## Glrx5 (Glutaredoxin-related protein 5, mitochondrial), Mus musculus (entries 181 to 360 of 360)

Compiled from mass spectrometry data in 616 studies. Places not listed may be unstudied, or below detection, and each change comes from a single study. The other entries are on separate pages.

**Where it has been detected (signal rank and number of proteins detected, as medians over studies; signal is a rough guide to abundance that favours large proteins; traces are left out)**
- late 1-cell embryo  #2300 of 5200 (2 studies, 1300 to 3400)
- marginal zone B cells  #2300 of 4900 (1 study)
- splenic marginal zone B cells  #2300 of 4900 (1 study)
- thymus  #2900 of 7800 (3 studies, 1300 to 4300)
- Th17 cells  #1800 of 3100 (1 study)
- LM3 cells  #2500 of 5800 (1 study)
- back skin  #2000 of 3600 (1 study)
- calvaria  #2200 of 4600 (1 study)
- CD4+ T cells  #2700 of 6600 (8 studies, middle half 1700 to 3400)
- visceral adipose tissue  #2600 of 6300 (2 studies, 1800 to 3500)
- corpus callosum  #2400 of 5100 (2 studies, 1300 to 3400)
- Paneth cells (Mus musculus with Salmonella enterica)  #2200 of 4600 (1 study)
- round spermatids  #2600 of 6100 (2 studies, 1700 to 3500)
- fibroblasts  #2700 of 6400 (2 studies, 2200 to 3100)
- NIH-3T3 cells  #2400 of 5300 (6 studies, 1200 to 3700)
- dorsal root ganglion  #3000 of 7900 (3 studies, 2000 to 3400)
- aorta  #2200 of 4200 (2 studies, 2100 to 2300)
- AML12 cells  #2200 of 4100 (3 studies, 1400 to 4500)
- gonadal adipose tissue  #2700 of 6400 (1 study)
- dentate gyrus  #2400 of 4700 (1 study)
- sublingual gland  #2100 of 3900 (1 study)
- Hoxb8-FL cells  #1800 of 2600 (1 study)
- pericytes  #2500 of 5000 (1 study)
- immortalized macrophages  #2500 of 4900 (1 study)
- dentate gyrus granule cell layer  #2100 of 3700 (1 study)
- testis  #3000 of 7200 (6 studies, 2500 to 4900)
- Hoxb8-derived neutrophils  #2200 of 3900 (1 study)
- prefrontal cortex  #2600 of 5600 (2 studies, 2100 to 3200)
- LLC cells  #2600 of 5500 (1 study)
- spermatogonia  #2700 of 5900 (2 studies, 2600 to 2900)
- hippocampal neurons  #3000 of 7300 (2 studies, 2300 to 3700)
- lung  #2800 of 6000 (12 studies, middle half 2000 to 3100)
- CGR8 cells  #2800 of 6000 (1 study)
- embryonic stem cells  #2600 of 5000 (20 studies, middle half 2200 to 3100)
- J774A.1 cells  #2800 of 5900 (1 study)
- proximal colon  #2800 of 5900 (1 study)
- pluripotent stem cells  #3100 of 7000 (1 study)
- alveolar macrophages  #2300 of 4000 (1 study)
- B16-F10 cells  #3300 of 7400 (1 study)
- gastruloids  #2700 of 5000 (1 study)
- cortical neurons (Mus musculus with West Nile virus)  #2700 of 4800 (1 study)
- neocortex  #2800 of 5100 (1 study)
- head  #3000 of 5800 (1 study)
- cytotoxic T cells  #3200 of 6600 (5 studies, 2300 to 3700)
- forebrain  #2700 of 4700 (2 studies, 1100 to 4300)
- lung tumor  #2800 of 5000 (2 studies, 2800 to 2900)
- distal colon  #3100 of 6000 (1 study)
- lung neutrophils  #2500 of 3800 (1 study)
- bone marrow pro/pre-B cells  #2600 of 4200 (1 study)
- thalamus  #3800 of 8800 (1 study)
- spinal cord neural stem cells  #3000 of 5400 (1 study)
- spermatocytes  #3500 of 7000 (1 study)
- preosteoclasts  #3100 of 5600 (1 study)
- MEF cells  #3000 of 5100 (1 study)
- B16 cells  #3200 of 5600 (1 study)
- spinal cord macrophages  #4000 of 8400 (1 study)
- subcutaneous adipose tissue  #4100 of 8700 (1 study)
- N9 microglia  #3500 of 6300 (1 study)
- ileum  #3500 of 6100 (1 study)
- lung adenocarcinoma cells  #3300 of 5500 (1 study)
- embryo head  #3800 of 7400 (1 study)
- Th2 cells  #3800 of 7200 (1 study)
- sciatic nerve  #3700 of 6700 (4 studies, 860 to 4100)
- NSC-34 cells  #3600 of 6300 (1 study)
- kidney tubules  #3600 of 6100 (2 studies, 3400 to 3800)
- pancreatic epithelial cells  #3400 of 5400 (1 study)
- liver sinusoidal endothelial cells  #3700 of 6500 (1 study)
- B cells  #3500 of 5500 (2 studies, 1800 to 5100)
- pancreas  #4200 of 7400 (2 studies, 3200 to 5200)
- large intestine  #4200 of 7300 (1 study)
- paw skin  #4200 of 6900 (2 studies, 4000 to 4400)
- lung fibroblasts  #4400 of 7100 (1 study)
- ML-1 cells  #4700 of 7100 (1 study)
- MIN6 cells  #5100 of 8300 (1 study)
- mammary xenograft tumor (Homo sapiens with Mus musculus)  #5600 of 8300 (1 study)
- glomeruli  #6300 of 9700 (1 study)

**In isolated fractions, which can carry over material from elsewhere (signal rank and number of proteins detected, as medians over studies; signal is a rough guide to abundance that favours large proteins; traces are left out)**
- hippocampus, synaptic membranes  #190 of 2900 (1 study)
- small intestinal epithelial cells, membranes  #420 of 6400 (1 study)
- RAW264.7 cells, extracellular vesicles  #170 of 930 (1 study)
- brain microvessels, microvascular fragments  #690 of 9100 (1 study)
- cerebellum, synaptic membranes  #430 of 3000 (1 study)
- mesothelial cells, membranes  #670 of 6000 (1 study)
- heart, mitochondria  #330 of 1300 (3 studies, 300 to 340)
- liver, mitochondria  #430 of 2200 (3 studies, 250 to 480)
- bone marrow, membranes  #1100 of 8500 (1 study)
- kidney, mitochondria  #460 of 1600 (1 study)
- skeletal muscle, soluble fraction  #660 of 3100 (1 study)
- liver, extracellular matrix  #660 of 2800 (1 study)
- inferior colliculus, synaptosome-enriched P2 fraction  #900 of 4700 (1 study)
- striatum, synaptosomes  #1200 of 7800 (1 study)
- cortical neuron soma, soma  #1200 of 5800 (1 study)
- liver, cytoplasm  #1300 of 6600 (1 study)
- cortical neuron neurites, neurites  #1100 of 4500 (1 study)
- brain, mitochondria  #870 of 3100 (1 study)
- brown adipocytes, mitochondria  #970 of 3200 (1 study)
- liver, membranes  #1000 of 3500 (1 study)
- hepatic stellate cells, membranes  #1100 of 3900 (1 study)
- hippocampus, synaptosomes  #1400 of 5000 (1 study)

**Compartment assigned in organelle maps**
- mitochondrion  liver, E14TG2a cells

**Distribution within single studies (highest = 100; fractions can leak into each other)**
- left ventricle 100, right ventricle 79, left atrium 39, right atrium 37
- kidney 100, lung 86, spleen 43, thymus 41
- MII oocytes 100, late 2-cell embryo 74, 4-cell embryo 70, late 1-cell embryo 59, down to blastocyst 28
- BV-2 cells 100, microglia 9
- liver 100, kidney 83, brain 42
- liver 100, heart 90, skeletal muscle 49, gonadal adipose tissue 44, down to lung 14
- dorsal spinal cord 100, dorsal root ganglion 51, sciatic nerve 36, paw skin 35
- fractions of neural stem cells: whole 100, cytosol 62, nucleus 45
- fractions of 4T1 cells: blebbisomes 100, motile vesicles 72, 2800 g pellet 14, large extracellular vesicles 7, down to small extracellular vesicles 1

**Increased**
- activated vs naive — primary B cells from mouse lymph nodes — 1.6x (n=3)
- TLR9 ligand added vs none, in Rock1 knockout B cells stimulated with anti-IgM and anti-CD40 — splenic CD23+ B cells from mice, purified and stimulated in vitro — 1.4x (n=4)
- anti-IgM + anti-CD40 (40 h) vs naive — B cells purified from lymph nodes of adult C57BL/6 mice — 1.9x (n=3)
- 4 weeks vs 1 week of age — brain of C57BL/6J mice — 1.6x (n=9)
- CYLD-deficient vs wild-type, day 3 of reprogramming — mouse embryonic fibroblasts and early iPSC colonies during reprogramming with Yamanaka factors — 1.8x (n=3)
- CYLD-deficient vs wild-type, day 4 of reprogramming — mouse embryonic fibroblasts and early iPSC colonies during reprogramming with Yamanaka factors — 1.9x (n=3)
- day 3 vs day 0 of reprogramming, CYLD-deficient — mouse embryonic fibroblasts and early iPSC colonies during reprogramming with Yamanaka factors — 1.6x (n=3)
- COX10 knockout vs wild type — gastrocnemius muscle of adult male mice — 1.9x (n=3)
- Ssbp1 knockout vs control — ultrapure mitochondria isolated from hearts of 17-week-old mice — 1.7x (n=5)
- sleep fragmentation vs control — hypothalamus of adult mice — 3.7x (n=3)
- LPS (6 h) vs untreated, in MARCKS knockout cells — immortalized mouse macrophages with CRISPR MARCKS knockout — 1.6x (n=3)
- Foxn1 overexpression vs GFP control, both in hypoxia — cultured mouse keratinocytes co-cultured with dermal fibroblasts — 1.5x
- 4 weeks vs 1 week of age — kidney of C57BL/6J mice — 2.1x (n=10)
- ischemia-reperfusion injury vs sham, both on control diet — kidney of male mice — 1.5x (n=3)
- NPLC0393 vs no NPLC0393, both with CCl4 — liver of male C57BL/6 mice — 1.8x (n=3)
- 4 weeks vs 1 week of age — liver of C57BL/6J mice — 1.7x (n=10)
- liver-specific Lonp1 knockout vs wild type — liver of mice — 1.7x (n=3)
- postnatal day 5 vs day 2 — oocytes isolated from mouse ovaries — 2.3x (n=6)
- overfeeding-induced obesity vs ad libitum obesity — conditioned medium from ex vivo cultured perigonadal adipose tissue of adult male C57BL/6J mice — 1.9x (n=5)
- Mfn2 knockout vs control, at 8 weeks — YFP-high sorted Purkinje neurons of mice — 1.5x (n=3)
- Ube2h conditional knockout (Vav1-Cre) vs wild type — sorted blood reticulocytes of mice — 1.6x (n=3)
- cold (5 °C) vs thermoneutral (30 °C), 3 weeks — subcutaneous white adipose tissue of male C57BL/6J mice — 4.2x (n=5)

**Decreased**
- Lactobacillus reuteri lysate vs untreated, day 8 of differentiation — 3T3-L1 adipocytes differentiated in culture — 1.7x (n=4)
- LPS + IL-4 stimulation vs naive — primary B cells from mouse lymph nodes, activated in culture — 4.4x (n=3)
- rapamycin vs no rapamycin, both with anti-IgM + anti-CD40 + IL-4 — primary B cells from mouse lymph nodes, activated in culture — 2.3x (n=3)
- LPS and IL-4 (24 h) vs naive — CD19+ B cells sorted from lymph nodes of adult C57BL/6 mice — 2.1x (n=3)
- blastocyst vs full-grown oocyte — blastocysts from C57BL/6J female x PWK/PhJ male mice, cultured in vitro from 8-cell embryos vs full-grown oocytes of C57BL/6J female mice — 2.2x (n=2)
- adenine-induced chronic kidney disease vs control diet, both vehicle-treated — tibial bone marrow of adult male C57BL/6JCrl mice — 1.5x (n=5)
- FOXK1 overexpression vs empty vector, non-stimulated — primary CD4+ T cells from mice transduced with a Foxk1 vector vs primary CD4+ T cells from mice transduced with an empty vector — 1.6x (n=4)
- DSS colitis day 80 vs healthy — decellularized extracellular matrix of colon from mice — 4.2x (n=5)
- Usp30 knockout vs wild type, IL-2 maintained — in vitro activated cytotoxic T lymphocytes from mouse, maintained in IL-2 — 1.8x (n=4)
- Usp30 knockout vs wild type, both restimulated with anti-CD3 for 4.5 h — in vitro activated cytotoxic T lymphocytes from mouse, maintained in IL-2 — 1.7x (n=4)
- Usp30 knockout vs wild type, both restimulated with anti-CD3 for 4.5 h plus cycloheximide — in vitro activated cytotoxic T lymphocytes from mouse, maintained in IL-2 — 2.2x (n=4)
- cycloheximide vs none, during 4.5 h anti-CD3 restimulation, Usp30 knockout — in vitro activated cytotoxic T lymphocytes from mouse, maintained in IL-2 — 1.6x (n=4)
- 2iL to serum/LIF for 3 days vs 2iL — mouse E14Tg2a embryonic stem cells — 1.9x (n=3)
- Oma1 knockout vs wild-type Oma1, both with cardiac Cox10 knockout — heart of young mice — 1.8x (n=5)
- Mterf4 knockout vs control — Percoll-purified mitochondria from hearts of mice — 1.6x (n=4)
- day 4 neutrophils vs day 0 progenitors, control cells — neutrophils differentiated from mouse Hoxb8 cells for 4 days vs mouse Hoxb8 cell-derived progenitors, before differentiation — 2.8x (n=3)
- Pam3CSK4 (100 ng/mL, 6 h) vs untreated — immortalized bone-marrow-derived macrophages from mice — 2.7x (n=3)
- Pam3CSK4 priming then transfected Kdo2-lipid A vs untreated — immortalized bone-marrow-derived macrophages from mice — 1.9x (n=3)
- Pam3CSK4 priming then transfected lipid IVa vs untreated — immortalized bone-marrow-derived macrophages from mice — 3.2x (n=3)
- unilateral ureteral obstruction vs sham operation — kidney of adult mice — 1.9x (n=5)
- postnatal day 1 vs embryonic day 15.5, wild type — whole lenses of postnatal day 1 C57BL/6J mice vs whole lenses of embryonic day 15.5 C57BL/6J mice — 1.7x (n=3)
- postnatal day 30 vs postnatal day 1, wild type — whole lenses of postnatal day 30 C57BL/6J mice vs whole lenses of postnatal day 1 C57BL/6J mice — 1.5x (n=3)
- CCl4 vs olive oil control — liver of male C57BL/6 mice — 1.4x (n=3)
- tirapazamine-resistant subline (kept in 5 µM tirapazamine) vs parental line — mouse MH22a hepatoma cells — 1.4x (n=3)
- 24 h 2D culture of primary hepatocytes vs whole liver — primary hepatocytes isolated from liver of adult male C57BL/6NTac mice and 2D-cultured vs liver of adult male C57BL/6NTac mice — 2x (n=8)
- Pkp2 conditional knockout vs control — right ventricle of mice — 1.5x (n=5)
- 4 weeks vs 1 week of age — spleen of C57BL/6J mice — 1.9x (n=10)
- 8 weeks vs 4 weeks of age — spleen of C57BL/6J mice — 1.9x (n=10)

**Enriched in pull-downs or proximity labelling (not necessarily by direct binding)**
- photocatalyst CAT-S labeling vs no-catalyst control — streptavidin pull-downs of mitochondrial proximity-labeled proteins from dissociated kidney cells of healthy C57BL/6 mice — 4.8x (n=3)
- probe 3aa-labelled enrichment vs no-probe control — streptavidin enrichments from pieces of mouse liver incubated with clickable probes — 3.1x (n=6)
- probe 3ga-labelled enrichment vs no-probe control — streptavidin enrichments from pieces of mouse liver incubated with clickable probes — 2.3x (n=6)
- SSBP1 antibody vs PABPC1 antibody — antibody-guided proximity-labeling pull-downs from mouse RAW264.7 macrophage cells — 4.3x (n=3)
- TurboID-TTP pull-down vs TurboID alone, both after LPS for 4 h — streptavidin pull-downs of biotinylated proteins from mouse RAW264.7 macrophage cells expressing TurboID — 2.8x (n=3)
- TurboID-TTP pull-down vs TurboID alone, both after epoxomicin for 4 h — streptavidin pull-downs of biotinylated proteins from mouse RAW264.7 macrophage cells expressing TurboID — 5.7x (n=3)

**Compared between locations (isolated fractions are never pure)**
- MoVes vs small EVs — extracellular vesicles from mouse 4T1 breast cancer cells — 67x higher (n=3)
- MoVes vs large EVs — extracellular vesicles from mouse 4T1 breast cancer cells — 9.1x higher (n=3)
- distal vs proximal colon epithelium — Mus musculus — 1.6x lower (n=4)
- dorsal spinal cord vs dorsal root ganglia — Mus musculus — 1.9x higher (n=6)
- BFP-positive vs reporter-negative cells — FACS-sorted cells from mouse embryonic stem cell-derived gastruloids — 1.6x lower (n=3)
- heart vs skeletal muscle mitochondria, fed — Mus musculus mitochondria — 1.7x lower (n=5)
- kidney vs brain — Mus musculus — 1.9x higher (n=2)
- kidney vs liver, ZT7 — Mus musculus nuclear extract — 2.5x higher (n=3)
- left atrium vs left ventricle — heart tissue of mice — 2.3x lower (n=3)
- liver vs brain — Mus musculus — 2.3x higher (n=2)
- nucleus vs whole cell input — mouse neural stem cells — 2.3x lower (n=4)
- preCFU-E vs preMegE, both wild type — Mus musculus — 1.8x higher (n=3)
- right atrium vs right ventricle — heart tissue of mice — 2.1x lower (n=3)
- epithelial cell-enriched fraction vs whole jejunum tissue — Mus musculus — 1.9x higher (n=9)
- tendon vs central muscle — soleus muscle of mice, dissected into parts — 7.1x lower (n=4)
- tendon vs muscle-tendon junction — soleus muscle of mice, dissected into parts — 6.4x lower (n=4)